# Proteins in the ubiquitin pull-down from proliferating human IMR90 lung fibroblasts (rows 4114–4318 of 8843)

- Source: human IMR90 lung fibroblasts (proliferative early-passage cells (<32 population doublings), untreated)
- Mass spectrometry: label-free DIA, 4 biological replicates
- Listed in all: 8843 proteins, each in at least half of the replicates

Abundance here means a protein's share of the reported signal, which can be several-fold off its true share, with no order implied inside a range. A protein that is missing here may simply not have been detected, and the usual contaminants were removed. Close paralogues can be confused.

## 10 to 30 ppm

| Symbol | Name |
| --- | --- |
| A0A1W2PRB8 | Cofactor required for Sp1 transcriptional activation subunit 6 |
| ADAM17 | Disintegrin and metalloproteinase domain-containing protein 17 |
| AFDN | Afadin |
| ANKRD17 | Ankyrin repeat domain-containing protein 17 |
| ARHGAP23 | Rho GTPase-activating protein 23 |
| ARID3A | AT-rich interactive domain-containing protein 3A |
| ATP13A3 | Polyamine-transporting ATPase 13A3 |
| ATP7A | Copper-transporting ATPase 1 |
| AURKB | Aurora kinase B |
| B3GAT3 | Galactosylgalactosylxylosylprotein 3-beta-glucuronosyltransferase 3 |
| B4GALT7 | Beta-1,4-galactosyltransferase 7 |
| BRD4 | Bromodomain-containing protein 4 |
| BTN2A1 | Butyrophilin subfamily 2 member A1 |
| CANT1 | Soluble calcium-activated nucleotidase 1 |
| CARD19 | Caspase recruitment domain-containing protein 19 |
| CCDC25 | Coiled-coil domain-containing protein 25 |
| CCN1 | CCN family member 1 |
| CCNB1 | G2/mitotic-specific cyclin-B1 |
| CCNK | Cyclin-K |
| CD320 | CD320 antigen |
| CDC23 | Cell division cycle protein 23 homolog |
| CEBPZ | CCAAT/enhancer-binding protein zeta |
| CEP83 | Centrosomal protein of 83 kDa |
| CERS6 | Ceramide synthase 6 |
| CLCN6 | H(+)/Cl(-) exchange transporter 6 |
| CNOT3 | CCR4-NOT transcription complex subunit 3 |
| COIL | Coilin |
| COL4A2 | Collagen alpha-2(IV) chain |
| COX6B1 | Cytochrome c oxidase subunit 6B1 |
| CPA4 | Carboxypeptidase A4 |
| CTDP1 | RNA polymerase II subunit A C-terminal domain phosphatase |
| CTR9 | RNA polymerase-associated protein CTR9 homolog |
| CYB561A3 | Lysosomal membrane ascorbate-dependent ferrireductase CYB561A3 |
| DCAKD | Dephospho-CoA kinase domain-containing protein |
| DCN | Decorin |
| DCP1B | mRNA-decapping enzyme 1B |
| DGKQ | Diacylglycerol kinase theta |
| DHX8 | ATP-dependent RNA helicase DHX8 |
| DIMT1 | Dimethyladenosine transferase |
| DNAJC1 | DnaJ homolog subfamily C member 1 |
| DNMBP | Dynamin-binding protein |
| DOHH | Deoxyhypusine hydroxylase |
| ECM1 | Extracellular matrix protein 1 |
| EHBP1 | EH domain-binding protein 1 |
| ELP2 | Elongator complex protein 2 |
| EMC4 | ER membrane protein complex subunit 4 |
| EPM2AIP1 | EPM2A-interacting protein 1 |
| EXOC6B | Exocyst complex component 6B |
| EXOC8 | Exocyst complex component 8 |
| FAM200C | Protein FAM200C |
| FAM20B | Glycosaminoglycan xylosylkinase |
| FANCD2 | Fanconi anemia group D2 protein |
| FKBP15 | FK506-binding protein 15 |
| FNTB | Protein farnesyltransferase subunit beta |
| FOXD1 | Forkhead box protein D1 |
| GGA1 | ADP-ribosylation factor-binding protein GGA1 |
| GNL3L | Guanine nucleotide-binding protein-like 3-like protein |
| GPSM2 | G-protein-signaling modulator 2 |
| GTSE1 | G2 and S phase-expressed protein 1 |
| H1-4 | Histone H1.4 |
| HELLS | Lymphoid-specific helicase |
| HK2 | Hexokinase-2 |
| HOMER3 | Homer protein homolog 3 |
| HPF1 | Histone PARylation factor 1 |
| INPPL1 | Phosphatidylinositol 3,4,5-trisphosphate 5-phosphatase 2 |
| INTS7 | Integrator complex subunit 7 |
| IQSEC1 | IQ motif and SEC7 domain-containing protein 1 |
| IRF2BP1 | Interferon regulatory factor 2-binding protein 1 |
| IRS2 | Insulin receptor substrate 2 |
| JUN | Transcription factor Jun |
| JUND | Transcription factor JunD |
| KHDRBS3 | KH domain-containing, RNA-binding, signal transduction-associated protein 3 |
| KIDINS220 | Kinase D-interacting substrate of 220 kDa |
| KIFC1 | Kinesin-like protein KIFC1 |
| KRR1 | KRR1 small subunit processome component homolog |
| LACTB2 | Endoribonuclease LACTB2 |
| LAMTOR2 | Ragulator complex protein LAMTOR2 |
| LAPTM4B | Lysosomal-associated transmembrane protein 4B |
| LLGL1 | Lethal(2) giant larvae protein homolog 1 |
| MAFF | Transcription factor MafF |
| MAGI1 | Membrane-associated guanylate kinase, WW and PDZ domain-containing protein 1 |
| MAN1A2 | Mannosyl-oligosaccharide 1,2-alpha-mannosidase IB |
| MAP2K4 | Dual specificity mitogen-activated protein kinase kinase 4 |
| MAP3K4 | Mitogen-activated protein kinase kinase kinase 4 |
| MECR | Enoyl-[acyl-carrier-protein] reductase, mitochondrial |
| METTL1 | tRNA (guanine-N(7)-)-methyltransferase |
| METTL14 | N(6)-adenosine-methyltransferase non-catalytic subunit METTL14 |
| MFF | Mitochondrial fission factor |
| MFSD1 | Lysosomal dipeptide transporter MFSD1 |
| MFSD12 | Major facilitator superfamily domain-containing protein 12 |
| MIA3 | Transport and Golgi organization protein 1 homolog |
| MOSPD2 | Motile sperm domain-containing protein 2 |
| MRPL51 | Large ribosomal subunit protein mL51 |
| MRPL53 | Large ribosomal subunit protein mL53 |
| MRPL54 | Large ribosomal subunit protein mL54 |
| MRPL55 | Large ribosomal subunit protein mL55 |
| MRPS31 | Small ribosomal subunit protein mS31 |
| MRPS6 | Small ribosomal subunit protein bS6m |
| MRRF | Ribosome-recycling factor, mitochondrial |
| MT-ATP8 | ATP synthase F(0) complex subunit 8 |
| MT-CYB | Cytochrome b |
| MTMR10 | Myotubularin-related protein 10 |
| MTMR9 | Myotubularin-related protein 9 |
| MTX3 | Metaxin-3 |
| NACC1 | Nucleus accumbens-associated protein 1 |
| NAGA | Alpha-N-acetylgalactosaminidase |
| NCAPD3 | Condensin-2 complex subunit D3 |
| NCOA4 | Nuclear receptor coactivator 4 |
| NDUFA11 | NADH dehydrogenase [ubiquinone] 1 alpha subcomplex subunit 11 |
| NDUFA2 | NADH dehydrogenase [ubiquinone] 1 alpha subcomplex subunit 2 |
| NELFB | Negative elongation factor B |
| NT5C3B | 7-methylguanosine phosphate-specific 5'-nucleotidase |
| NUMBL | Numb-like protein |
| OAS3 | 2'-5'-oligoadenylate synthase 3 |
| OCIAD2 | OCIA domain-containing protein 2 |
| PAK1IP1 | p21-activated protein kinase-interacting protein 1 |
| PARP14 | Protein mono-ADP-ribosyltransferase PARP14 |
| PDZD11 | PDZ domain-containing protein 11 |
| PERP | p53 apoptosis effector related to PMP-22 |
| PHF12 | PHD finger protein 12 |
| PIH1D1 | PIH1 domain-containing protein 1 |
| PIP4K2B | Phosphatidylinositol 5-phosphate 4-kinase type-2 beta |
| PIP5K1C | Phosphatidylinositol 4-phosphate 5-kinase type-1 gamma |
| PITHD1 | PITH domain-containing protein 1 |
| PKN1 | Serine/threonine-protein kinase N1 |
| PLCB4 | 1-phosphatidylinositol 4,5-bisphosphate phosphodiesterase |
| PLSCR3 | Phospholipid scramblase 3 |
| PNMA1 | Paraneoplastic antigen Ma1 |
| PNPO | Pyridoxine-5'-phosphate oxidase |
| PPIG | peptidylprolyl isomerase |
| PPWD1 | Peptidylprolyl isomerase domain and WD repeat-containing protein 1 |
| PREPL | Prolyl endopeptidase-like |
| PRORP | Mitochondrial ribonuclease P catalytic subunit |
| PRPF38A | Pre-mRNA-splicing factor 38A |
| PRPF39 | Pre-mRNA-processing factor 39 |
| PSME3IP1 | PSME3-interacting protein |
| PYCARD | Apoptosis-associated speck-like protein containing a CARD |
| RBM28 | RNA-binding protein 28 |
| REPS1 | RalBP1-associated Eps domain-containing protein 1 |
| RERE | Arginine-glutamic acid dipeptide repeats protein |
| REXO4 | RNA exonuclease 4 |
| RHOT1 | Mitochondrial Rho GTPase 1 |
| RICTOR | Rapamycin-insensitive companion of mTOR |
| RSL24D1 | Probable ribosome biogenesis protein RLP24 |
| SAC3D1 | SAC3 domain-containing protein 1 |
| SAP30 | Histone deacetylase complex subunit SAP30 |
| SC5D | Lathosterol oxidase |
| SCAF4 | SR-related and CTD-associated factor 4 |
| SCO2 | Protein SCO2 homolog, mitochondrial |
| SHPK | Sedoheptulokinase |
| SIPA1L1 | Signal-induced proliferation-associated 1-like protein 1 |
| SIRT2 | NAD-dependent protein deacetylase sirtuin-2 |
| SKA3 | Spindle and kinetochore-associated protein 3 |
| SLC15A4 | Solute carrier family 15 member 4 |
| SLC7A11 | Cystine/glutamate transporter |
| SLC8A1 | Sodium/calcium exchanger 1 |
| SMURF1 | E3 ubiquitin-protein ligase SMURF1 |
| SNX29 | Sorting nexin-29 |
| SPC25 | Kinetochore protein Spc25 |
| SPRYD4 | SPRY domain-containing protein 4 |
| STAG2 | Cohesin subunit SA-2 |
| STAMBPL1 | AMSH-like protease |
| SUN1 | SUN domain-containing protein 1 |
| SYNGR1 | Synaptogyrin-1 |
| SYNPO | Synaptopodin |
| SYVN1 | E3 ubiquitin-protein ligase synoviolin |
| TAF9 | Transcription initiation factor TFIID subunit 9 |
| TAOK1 | Serine/threonine-protein kinase TAO1 |
| TAP2 | Antigen peptide transporter 2 |
| TASOR2 | Protein TASOR 2 |
| TBC1D13 | TBC1 domain family member 13 |
| TBK1 | Serine/threonine-protein kinase TBK1 |
| TERF2IP | Telomeric repeat-binding factor 2-interacting protein 1 |
| TFE3 | Transcription factor E3 |
| THNSL1 | Threonine synthase-like 1 |
| THOC1 | THO complex subunit 1 |
| THOC5 | THO complex subunit 5 |
| TIMM17A | Mitochondrial import inner membrane translocase subunit Tim17-A |
| TMEM115 | Transmembrane protein 115 |
| TMEM263 | Transmembrane protein 263 |
| TMEM87B | Transmembrane protein 87B |
| TRAF6 | TNF receptor-associated factor 6 |
| TRAPPC1 | Trafficking protein particle complex subunit 1 |
| TRIM32 | E3 ubiquitin-protein ligase TRIM32 |
| TRIP4 | Activating signal cointegrator 1 |
| TRMT61A | tRNA (adenine(58)-N(1))-methyltransferase catalytic subunit TRMT61A |
| TSPYL5 | Testis-specific Y-encoded-like protein 5 |
| TTC27 | Tetratricopeptide repeat protein 27 |
| UBE2E1 | Ubiquitin-conjugating enzyme E2 E1 |
| UBE2G1 | Ubiquitin-conjugating enzyme E2 G1 |
| UBXN6 | UBX domain-containing protein 6 |
| UNC119B | Protein unc-119 homolog B |
| USP32 | Ubiquitin carboxyl-terminal hydrolase 32 |
| USP8 | Ubiquitin carboxyl-terminal hydrolase 8 |
| UTP6 | U3 small nucleolar RNA-associated protein 6 homolog |
| VPS53 | Vacuolar protein sorting-associated protein 53 homolog |
| WASHC3 | WASH complex subunit 3 |
| WASL | Actin nucleation-promoting factor WASL |
| WDHD1 | WD repeat and HMG-box DNA-binding protein 1 |
| WDR26 | WD repeat-containing protein 26 |
| WDR45B | WD repeat domain phosphoinositide-interacting protein 3 |
| ZC2HC1A | Zinc finger C2HC domain-containing protein 1A |
| ZC3H14 | Zinc finger CCCH domain-containing protein 14 |
| ZC3H18 | Zinc finger CCCH domain-containing protein 18 |
| ZC3HAV1L | Zinc finger CCCH-type antiviral protein 1-like |